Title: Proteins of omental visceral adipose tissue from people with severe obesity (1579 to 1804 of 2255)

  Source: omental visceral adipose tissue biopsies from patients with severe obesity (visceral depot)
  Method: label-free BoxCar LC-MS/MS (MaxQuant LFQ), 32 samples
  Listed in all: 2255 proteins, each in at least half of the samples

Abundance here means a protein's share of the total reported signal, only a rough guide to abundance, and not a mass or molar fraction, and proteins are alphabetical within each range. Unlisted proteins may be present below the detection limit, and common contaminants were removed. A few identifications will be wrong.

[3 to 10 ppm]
  AASS
  ABCA6
  ABCE1
  ABCF1
  ABCF3
  ACP1
  ACTR10
  AFG3L2
  AGL
  AIDA
  ANP32B
  AP1G1
  AP1M1
  AP3D1
  API5
  APPL1
  ARF6
  ARL8B
  ARPC5L
  ASPA
  ATP5MK
  BAG6
  BCL2L13
  BCLAF1
  CAD
  CAPN5
  CARHSP1
  CCAR2
  CD248
  CD2AP
  CDS2
  CHID1
  CHMP6
  CLCC1
  CLPP
  CLPTM1L
  CNPY2
  COBLL1
  COMMD9
  COPS3
  COQ8A
  CPPED1
  CPSF6
  CPT2
  CRELD1
  CSNK2B
  CTBP1
  DCAKD
  DDR2
  DHODH
  DHRS1
  DHX15
  DNAJB1
  DNAJB11
  DTNA
  DTYMK
  DUSP3
  DUT
  DYNC1LI1
  DYNLL1
  ECE1
  ECI2
  EGFR
  EIF2AK2
  EIF3M
  EIF4G2
  EIF5
  ELAVL1
  EPM2AIP1
  ERO1A
  EXOC4
  EXOC8
  FAM98B
  FARSA
  FDXR
  FKBP15
  FKBP4
  FNTA
  FSTL1
  FUBP1
  FUBP3
  GALK1
  GART
  GBF1
  GBP1
  GCDH
  GET3
  GMPPB
  GOLGB1
  GOT1
  GSPT1
  HARS1
  HCFC1
  HDHD2
  HGS
  HNRNPAB
  HNRNPDL
  HSPH1
  IGF2R
  IGHV5-10-1
  ISLR
  IST1
  ITGA5
  ITGB5
  KHDRBS1
  LAMA3
  LARS1
  LMOD1
  LPL
  LYPLA1
  LYPLA2
  LYVE1
  MAP2K2
  MAP7D1
  MAVS
  MGMT
  MRAS
  MSRA
  MTCH1
  MTDH
  MTPN
  MXRA7
  MYDGF
  NANS
  NAXD
  NDUFS7
  NEDD8
  NHERF1
  NHERF2
  NHLRC2
  NIBAN1
  NNMT
  NOP58
  NT5DC1
  OAT
  OPTN
  PAICS
  PAK2
  PAPSS2
  PDHX
  PDLIM7
  PFAS
  PHPT1
  PIK3CA
  PITHD1
  PITRM1
  PLA2G4A
  PLEKHO2
  PLXNB2
  PNPLA6
  PODXL
  POGLUT3
  POLR2B
  PPP1CA
  PPT1
  PRKACB
  PSMB10
  PSMD14
  PSMD9
  PTRH2
  RAB33B
  RAB35
  RALGAPA2
  RALY
  RBM14
  RIC8A
  RIDA
  RMDN1
  RNF213
  ROCK1
  RPS21
  RRAGC
  S100A1
  SEC61A1
  SEC62
  SF3B2
  SGCB
  SH3D19
  SLC1A3
  SLC1A5
  SLC25A12
  SNRNP200
  SORBS2
  SORD
  SPAG9
  SRP54
  SRP68
  SRSF7
  SSR4
  STAT5B
  STX4
  SUSD2
  SYNE2
  TACC2
  TAP2
  TAPBP
  TBC1D9B
  TDRD7
  TFG
  TFRC
  TMOD1
  TMOD3
  TMSB4X
  TMX3
  TMX4
  TOMM22
  TOMM40
  TPR
  TRIM25
  TRIO
  TRIOBP
  TRIP6
  TTC38
  TWF1
  TXNDC17
  U2AF2
  UBXN4
  UBXN6
  UQCR10
  UROD
  USP24
  VTI1B
  WASHC5
  WDFY1
  XPO7
  YAP1